Saccharomyces cerevisiae PGA1 (GPI mannosyltransferase 2 subunit PGA1)

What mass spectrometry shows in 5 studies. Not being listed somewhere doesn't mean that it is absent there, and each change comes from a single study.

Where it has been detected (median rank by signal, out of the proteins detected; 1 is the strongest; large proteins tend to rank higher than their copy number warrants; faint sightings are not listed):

cultured cells [rank 2300 of 3900 (4 studies, 1900 to 2500)]

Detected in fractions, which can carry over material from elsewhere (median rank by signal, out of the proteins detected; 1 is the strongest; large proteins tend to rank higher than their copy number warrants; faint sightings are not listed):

cultured cells, ER membranes, Rtn1 immunoisolation [rank 470 of 1600 (1 study)]
cultured cells, 6,000 g pellet [rank 950 of 4000 (1 study)]

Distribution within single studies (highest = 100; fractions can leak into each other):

fractions of cultured cells: ER membranes, Rtn1 immunoisolation 100, carbonate-washed membranes 25, crude membranes 12, whole 5
fractions of cultured cells: 6,000 g pellet 100, 3,000 g pellet 72, 1,000 g pellet 46, 12,000 g pellet 27, down to 24,000 g pellet 5